## Dmel\CG7289 (LD12115p), Drosophila melanogaster [Q9VQ60]

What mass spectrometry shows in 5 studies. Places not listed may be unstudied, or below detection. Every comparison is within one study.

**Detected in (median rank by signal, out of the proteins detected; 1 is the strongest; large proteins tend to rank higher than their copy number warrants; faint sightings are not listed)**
male accessory gland — no. 1000 of 1600 (1 study)
testis — no. 2500 of 5700 (1 study)
S2R+ cells — no. 2500 of 4200 (1 study)
head — no. 3000 of 5100 (2 studies, 2700 to 3400)